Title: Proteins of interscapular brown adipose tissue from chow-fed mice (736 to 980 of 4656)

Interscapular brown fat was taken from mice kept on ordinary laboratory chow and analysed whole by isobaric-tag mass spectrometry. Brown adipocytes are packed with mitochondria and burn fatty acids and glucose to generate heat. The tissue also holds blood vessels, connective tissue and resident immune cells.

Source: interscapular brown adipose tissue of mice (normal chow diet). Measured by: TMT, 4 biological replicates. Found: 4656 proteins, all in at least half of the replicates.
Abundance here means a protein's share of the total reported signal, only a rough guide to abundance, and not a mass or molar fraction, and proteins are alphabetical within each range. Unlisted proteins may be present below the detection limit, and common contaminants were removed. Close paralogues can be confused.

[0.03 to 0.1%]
- Abcd2 (ATP-binding cassette sub-family D member 2) [Q61285]
- Abce1 (ATP-binding cassette sub-family E member 1) [P61222]
- Acat2 (Acetyl-CoA acetyltransferase, cytosolic) [Q8CAY6]
- Acbd5 (Acyl-CoA-binding domain-containing protein 5) [Q5XG73]
- Adh1 (Alcohol dehydrogenase 1) [P00329]
- Adh5 (Alcohol dehydrogenase class-3) [P28474]
- Agrn (M0QWP1_MOUSE Agrin) [M0QWP1]
- Ap2a1 (AP-2 complex subunit alpha-1) [P17426]
- Ap2a2 (AP-2 complex subunit alpha-2) [P17427]
- Apoa4 (Apolipoprotein A-IV) [P06728]
- Arf2 (ADP-ribosylation factor 2) [Q8BSL7]
- Arf4 (ADP-ribosylation factor 4) [P61750]
- Asl (Argininosuccinate lyase) [Q91YI0]
- Asns (Asparagine synthetase [glutamine-hydrolyzing]) [Q61024]
- Atg7 (Ubiquitin-like modifier-activating enzyme ATG7) [Q9D906]
- Atp13a1 (Endoplasmic reticulum transmembrane helix translocase) [Q9EPE9]
- Atp1a1 (Sodium/potassium-transporting ATPase subunit alpha-1) [Q8VDN2]
- Birc6 (Dual E2 ubiquitin-conjugating enzyme/E3 ubiquitin-protein ligase BIRC6) [O88738]
- Bzw2 (eIF5-mimic protein 1) [Q91VK1]
- C7 (Complement component C7) [D3YXF5]
- C8b (Complement component C8 beta chain) [Q8BH35]
- Calu (Calumenin) [O35887]
- Capzb (F-actin-capping protein subunit beta) [P47757]
- Cgnl1 (Cingulin-like protein 1) [Q6AW69]
- Chchd6 (MICOS complex subunit Mic25) [Q91VN4]
- Ckap5 (Cytoskeleton-associated protein 5) [A2AGT5]
- Col5a2 (Collagen alpha-2(V) chain) [Q3U962]
- Col6a1 (Collagen alpha-1(VI) chain) [Q04857]
- Copb2 (Coatomer subunit beta') [O55029]
- Coq10a (E9Q3H6_MOUSE Protein Coq10a) [E9Q3H6]
- Coq9 (Ubiquinone biosynthesis protein COQ9, mitochondrial) [Q8K1Z0]
- Coro1c (Coronin-1C) [Q9WUM4]
- Csad (Cysteine sulfinic acid decarboxylase) [Q9DBE0]
- Dcn (Decorin) [P28654]
- Dctn2 (Dynactin subunit 2) [Q99KJ8]
- Dcxr (L-xylulose reductase) [Q91X52]
- Ddah2 (Putative hydrolase DDAH2) [Q99LD8]
- Ddx21 (Nucleolar RNA helicase 2) [Q9JIK5]
- Dek (Protein DEK) [Q7TNV0]
- Dennd4c (DENN domain-containing protein 4C) [A6H8H2]
- Dlg1 (Disks large homolog 1) [Q811D0]
- Dnaja1 (DnaJ homolog subfamily A member 1) [P63037]
- Dnajc11 (DnaJ homolog subfamily C member 11) [Q5U458]
- Dync1li2 (Cytoplasmic dynein 1 light intermediate chain 2) [Q6PDL0]
- Eef1b (Elongation factor 1-beta) [O70251]
- Eef1d (Elongation factor 1-delta) [P57776]
- Eif2b4 (Translation initiation factor eIF2B subunit delta) [Q61749]
- Eif3d (Eukaryotic translation initiation factor 3 subunit D) [O70194]
- Eif3h (Eukaryotic translation initiation factor 3 subunit H) [Q91WK2]
- Eif4g3 (Eukaryotic translation initiation factor 4 gamma 3) [Q80XI3]
- Eif5b (Eukaryotic translation initiation factor 5B) [Q05D44]
- Emc8 (ER membrane protein complex subunit 8) [O70378]
- Esyt2 (Extended synaptotagmin-2) [Q3TZZ7]
- Exoc5 (Exocyst complex component 5) [Q3TPX4]
- Gars1 (Glycine--tRNA ligase) [Q9CZD3]
- Gcc2 (GRIP and coiled-coil domain-containing protein 2) [Q8CHG3]
- Gnai2 (Guanine nucleotide-binding protein G(i) subunit alpha-2) [P08752]
- Gpam (Glycerol-3-phosphate acyltransferase 1, mitochondrial) [Q61586]
- Gpt (Alanine aminotransferase 1) [Q8QZR5]
- Grhpr (Glyoxylate reductase/hydroxypyruvate reductase) [Q91Z53]
- Gss (Glutathione synthetase) [P51855]
- Gstm2 (Glutathione S-transferase Mu 2) [P15626]
- Hint2 (Adenosine 5'-monophosphoramidase HINT2) [Q9D0S9]
- Hist1h2ab (H2A1_MOUSE Histone H2A type 1) [P22752]
- Hmgn5 (High mobility group nucleosome-binding domain-containing protein 5) [Q9JL35]
- Hnrnpab (Heterogeneous nuclear ribonucleoprotein A/B) [Q99020]
- Hnrnpk (Heterogeneous nuclear ribonucleoprotein K) [P61979]
- Hp1bp3 (Heterochromatin protein 1-binding protein 3) [Q3TEA8]
- Hsd17b8 ((3R)-3-hydroxyacyl-CoA dehydrogenase) [P50171]
- Hspa12b (Heat shock 70 kDa protein 12B) [Q9CZJ2]
- Huwe1 (E3 ubiquitin-protein ligase HUWE1) [Q7TMY8]
- Igf2r (Cation-independent mannose-6-phosphate receptor) [Q07113]
- Impdh2 (Inosine-5'-monophosphate dehydrogenase 2) [P24547]
- Isoc2a (Isochorismatase domain-containing protein 2A) [P85094]
- Lamp1 (Lysosome-associated membrane glycoprotein 1) [P11438]
- Lcp1 (Plastin-2) [Q61233]
- Limch1 (LIM and calponin homology domains-containing protein 1) [Q3UH68]
- Lmnb2 (Lamin-B2) [P21619]
- Lrrc57 (Leucine-rich repeat-containing protein 57) [Q9D1G5]
- Map4 (Microtubule-associated protein 4) [P27546]
- Mcat (Malonyl-CoA-acyl carrier protein transacylase, mitochondrial) [Q8R3F5]
- Mia3 (Transport and Golgi organization protein 1 homolog) [Q8BI84]
- Mrpl37 (Large ribosomal subunit protein mL37) [Q921S7]
- Mrpl48 (E9QPQ8_MOUSE 39S ribosomal protein L48, mitochondrial) [E9QPQ8]
- Mrps35 (Small ribosomal subunit protein mS35) [Q8BJZ4]
- Mrps5 (Small ribosomal subunit protein uS5m) [Q99N87]
- Mta2 (Metastasis-associated protein MTA2) [Q9R190]
- Mtif2 (Translation initiation factor IF-2, mitochondrial) [Q91YJ5]
- Mtnd5 (NADH-ubiquinone oxidoreductase chain 5) [P03921]
- Mtx2 (Metaxin-2) [O88441]
- Mydgf (Myeloid-derived growth factor) [Q9CPT4]
- Myl6 (Myosin light polypeptide 6) [Q60605]
- Mylk (Myosin light chain kinase, smooth muscle) [Q6PDN3]
- Naa15 (G3X8Y3_MOUSE N-alpha-acetyltransferase 15, NatA auxiliary subunit) [G3X8Y3]
- Naa50 (N-alpha-acetyltransferase 50) [Q6PGB6]
- Nap1l4 (Nucleosome assembly protein 1-like 4) [Q78ZA7]
- Naxd (ATP-dependent (S)-NAD(P)H-hydrate dehydratase) [Q9CZ42]
- Naxe (NAD(P)H-hydrate epimerase) [Q8K4Z3]
- Nbas (E9Q411_MOUSE Protein Nbas) [E9Q411]
- Ndufb10 (NADH dehydrogenase [ubiquinone] 1 beta subcomplex subunit 10) [Q9DCS9]
- Ndufc2 (NADH dehydrogenase [ubiquinone] 1 subunit C2) [Q9CQ54]
- Niban1 (Protein Niban 1) [Q3UW53]
- Nln (Neurolysin, mitochondrial) [Q91YP2]
- Nmnat3 (Nicotinamide/nicotinic acid mononucleotide adenylyltransferase 3) [Q99JR6]
- Nomo1 (BOS complex subunit NOMO1) [Q6GQT9]
- Nploc4 (Nuclear protein localization protein 4 homolog) [P60670]
- Nsf (Vesicle-fusing ATPase) [P46460]
- Nt5c3a (Cytosolic 5'-nucleotidase 3A) [Q9D020]
- Nucks1 (Nuclear ubiquitous casein and cyclin-dependent kinase substrate 1) [Q80XU3]
- Pa2g4 (Proliferation-associated protein 2G4) [P50580]
- Pdk2 ([Pyruvate dehydrogenase (acetyl-transferring)] kinase isozyme 2, mitochondrial) [Q9JK42]
- Pfkp (ATP-dependent 6-phosphofructokinase, platelet type) [Q9WUA3]
- Pfn1 (Profilin-1) [P62962]
- Phgdh (D-3-phosphoglycerate dehydrogenase) [Q61753]
- Phka2 (Phosphorylase b kinase regulatory subunit alpha, liver isoform) [Q8BWJ3]
- Phkb (Phosphorylase b kinase regulatory subunit beta) [Q7TSH2]
- Plxna1 (Plexin-A1) [P70206]
- Ppid (Peptidyl-prolyl cis-trans isomerase D) [Q9CR16]
- Ppp6c (Serine/threonine-protein phosphatase 6 catalytic subunit) [Q9CQR6]
- Prrc2c (Protein PRRC2C) [Q3TLH4]
- Psma4 (Proteasome subunit alpha type-4) [Q9R1P0]
- Psma5 (Proteasome subunit alpha type-5) [Q9Z2U1]
- Psmc1 (26S proteasome regulatory subunit 4) [P62192]
- Psmc2 (26S proteasome regulatory subunit 7) [P46471]
- Psmc4 (26S proteasome regulatory subunit 6B) [P54775]
- Psmd12 (26S proteasome non-ATPase regulatory subunit 12) [Q9D8W5]
- Psmd3 (26S proteasome non-ATPase regulatory subunit 3) [P14685]
- Ptrhd1 (Putative peptidyl-tRNA hydrolase PTRHD1) [D3Z4S3]
- Qars (D3Z158_MOUSE Protein Qars) [D3Z158]
- Qrsl1 (Glutamyl-tRNA(Gln) amidotransferase subunit A, mitochondrial) [Q9CZN8]
- Rab8a (Ras-related protein Rab-8A) [P55258]
- Raly (RNA-binding protein Raly) [Q64012]
- Reep5 (G3X8R0_MOUSE Receptor accessory protein 5, isoform CRA_a) [G3X8R0]
- Rmdn1 (Regulator of microtubule dynamics protein 1) [Q9DCV4]
- Rmnd1 (Required for meiotic nuclear division protein 1 homolog) [Q8CI78]
- Rpl14 (Large ribosomal subunit protein eL14) [Q9CR57]
- Rpl19 (Large ribosomal subunit protein eL19) [P84099]
- Rpl34 (Large ribosomal subunit protein eL34) [Q9D1R9]
- Rpl35 (Large ribosomal subunit protein uL29) [Q6ZWV7]
- Rpl6 (Large ribosomal subunit protein eL6) [P47911]
- Rplp0 (Large ribosomal subunit protein uL10) [P14869]
- Rps11 (Small ribosomal subunit protein uS17) [P62281]
- Rps8 (Small ribosomal subunit protein eS8) [P62242]
- Ruvbl2 (RuvB-like 2) [Q9WTM5]
- S100a1 (Protein S100-A1) [P56565]
- S100a11 (Protein S100-A11) [P50543]
- Scfd1 (Sec1 family domain-containing protein 1) [Q8BRF7]
- Sdf2 (Stromal cell-derived factor 2) [Q9DCT5]
- Sec16a (Protein transport protein Sec16A) [E9QAT4]
- Sec22b (Vesicle-trafficking protein SEC22b) [O08547]
- Sec23ip (G3X928_MOUSE SEC23-interacting protein) [G3X928]
- Serpinc1 (Antithrombin-III) [P32261]
- Sfpq (Splicing factor, proline- and glutamine-rich) [Q8VIJ6]
- Sh3glb2 (Endophilin-B2) [Q8R3V5]
- Shank3 (SH3 and multiple ankyrin repeat domains protein 3) [Q4ACU6]
- Slc16a1 (Monocarboxylate transporter 1) [P53986]
- Slc25a10 (Mitochondrial dicarboxylate carrier) [Q9QZD8]
- Slc25a35 (Solute carrier family 25 member 35) [Q5SWT3]
- Slc25a42 (Mitochondrial coenzyme A transporter SLC25A42) [Q8R0Y8]
- Slc25a5 (ADP/ATP translocase 2) [P51881]
- Slc25a51 (Mitochondrial nicotinamide adenine dinucleotide transporter SLC25A51) [Q5HZI9]
- Slc27a2 (Long-chain fatty acid transport protein 2) [O35488]
- Smarca5 (SWI/SNF-related matrix-associated actin-dependent regulator of chromatin subfamily A member 5) [Q91ZW3]
- Smim20 (Small integral membrane protein 20) [D3Z7Q2]
- Sod1 (Superoxide dismutase [Cu-Zn]) [P08228]
- Srp68 (Signal recognition particle subunit SRP68) [Q8BMA6]
- Tacc1 (Transforming acidic coiled-coil-containing protein 1) [Q6Y685]
- Tars1 (Threonine--tRNA ligase 1, cytoplasmic) [Q9D0R2]
- Tars3 (Threonine--tRNA ligase 2, cytoplasmic) [Q8BLY2]
- Tfrc (Transferrin receptor protein 1) [Q62351]
- Timm10 (Mitochondrial import inner membrane translocase subunit Tim10) [P62073]
- Tinagl1 (Tubulointerstitial nephritis antigen-like) [Q99JR5]
- Tjp1 (Tight junction protein 1) [P39447]
- Tmed2 (Transmembrane emp24 domain-containing protein 2) [Q9R0Q3]
- Tmlhe (Trimethyllysine dioxygenase, mitochondrial) [Q91ZE0]
- Trappc6b (Trafficking protein particle complex subunit 6B) [Q9D289]
- Uba3 (NEDD8-activating enzyme E1 catalytic subunit) [Q8C878]
- Ubtf (Nucleolar transcription factor 1) [P25976]
- Ucp1 (Mitochondrial brown fat uncoupling protein 1) [P12242]
- Upf1 (Regulator of nonsense transcripts 1) [Q9EPU0]
- Vars2 (Valine--tRNA ligase, mitochondrial) [Q3U2A8]
- Vdac3 (Non-selective voltage-gated ion channel VDAC3) [Q60931]
- Vps29 (Vacuolar protein sorting-associated protein 29) [Q9QZ88]
- Wars1 (Tryptophan--tRNA ligase, cytoplasmic) [P32921]
- Wdr1 (WD repeat-containing protein 1) [O88342]
- Xpo1 (Exportin-1) [Q6P5F9]
- Yme1l1 (ATP-dependent zinc metalloprotease YME1L1) [O88967]

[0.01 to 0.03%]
- Abcb10 (ATP-binding cassette sub-family B member 10, mitochondrial) [Q9JI39]
- Abcc4 (ATP-binding cassette sub-family C member 4) [E9Q236]
- Abhd16a (Phosphatidylserine lipase ABHD16A) [Q9Z1Q2]
- Akr1b8 (Aldose reductase-related protein 2) [P45377]
- Aldh16a1 (Aldehyde dehydrogenase family 16 member A1) [Q571I9]
- Ap1b1 (AP-1 complex subunit beta-1) [O35643]
- Aspa (Aspartoacylase) [Q8R3P0]
- Asph (Aspartyl/asparaginyl beta-hydroxylase) [Q8BSY0]
- Atp1b3 (Sodium/potassium-transporting ATPase subunit beta-3) [P97370]
- Atp6v1e1 (V-type proton ATPase subunit E 1) [P50518]
- Blvrb (Flavin reductase (NADPH)) [Q923D2]
- C9 (Complement component C9) [P06683]
- Ca1 (Carbonic anhydrase 1) [P13634]
- Cast (Calpastatin) [P51125]
- Celf1 (CUGBP Elav-like family member 1) [P28659]
- Clpp (ATP-dependent Clp protease proteolytic subunit, mitochondrial) [O88696]
- Cyp4v2 (Cytochrome P450 4V2) [Q9DBW0]
- Dbi (Acyl-CoA-binding protein) [P31786]
- Dhrs7 (Dehydrogenase/reductase SDR family member 7) [Q9CXR1]
- Egfr (Epidermal growth factor receptor) [Q01279]
- Erc1 (F8VPM7_MOUSE ELKS/Rab6-interacting/CAST family member 1) [F8VPM7]
- Exoc4 (Exocyst complex component 4) [O35382]
- Fkbp2 (Peptidyl-prolyl cis-trans isomerase FKBP2) [P45878]
- Flii (Protein flightless-1 homolog) [Q9JJ28]
- Gphn (Gephyrin) [Q8BUV3]
- H1-4 (Histone H1.4) [P43274]
- Hmox2 (Heme oxygenase 2) [O70252]
- Kif13b (E9Q4K7_MOUSE Protein Kif13b) [E9Q4K7]
- Mat2a (S-adenosylmethionine synthase isoform type-2) [Q3THS6]
- Mecr (Enoyl-[acyl-carrier-protein] reductase, mitochondrial) [Q9DCS3]
- Mrpl19 (Large ribosomal subunit protein bL19m) [Q9D338]
- Myo1b (Unconventional myosin-Ib) [P46735]
- Myo6 (E9PVU0_MOUSE Unconventional myosin-VI) [E9PVU0]
- Myof (Myoferlin) [Q69ZN7]
- Naglu (O88325_MOUSE Alpha-N-acetylglucosaminidase) [O88325]
- Nefl (Neurofilament light polypeptide) [P08551]
- Nhlrc2 (NHL repeat-containing protein 2) [Q8BZW8]
- Npepl1 (Probable aminopeptidase NPEPL1) [Q6NSR8]
- Optn (Optineurin) [Q8K3K8]
- Pkn1 (Serine/threonine-protein kinase N1) [P70268]
- Pls1 (Plastin-1) [Q3V0K9]
- Prkag1 (5'-AMP-activated protein kinase subunit gamma-1) [O54950]
- Psmd13 (26S proteasome non-ATPase regulatory subunit 13) [Q9WVJ2]
- Rab7a (Ras-related protein Rab-7a) [P51150]
- Rbbp4 (Histone-binding protein RBBP4) [Q60972]
- Rps18 (Small ribosomal subunit protein uS13) [P62270]
- Sdhc (Succinate dehydrogenase cytochrome b560 subunit, mitochondrial) [Q9CZB0]
- Slc36a2 (Proton-coupled amino acid transporter 2) [Q8BHK3]
- Slc4a1 (Band 3 anion transport protein) [P04919]
- Steap4 (Metalloreductase STEAP4) [Q923B6]
- Stt3b (Dolichyl-diphosphooligosaccharide--protein glycosyltransferase subunit STT3B) [Q3TDQ1]
- Thop1 (Thimet oligopeptidase) [Q8C1A5]
- Tpm4 (Tropomyosin alpha-4 chain) [Q6IRU2]
- Tpp2 (Tripeptidyl-peptidase 2) [Q64514]
- Tppp3 (Tubulin polymerization-promoting protein family member 3) [Q9CRB6]
- Trim25 (E3 ubiquitin/ISG15 ligase TRIM25) [Q61510]
- Usp15 (Ubiquitin carboxyl-terminal hydrolase 15) [Q8R5H1]
- Vps13d (B1ART1_MOUSE Protein Vps13d) [B1ART1]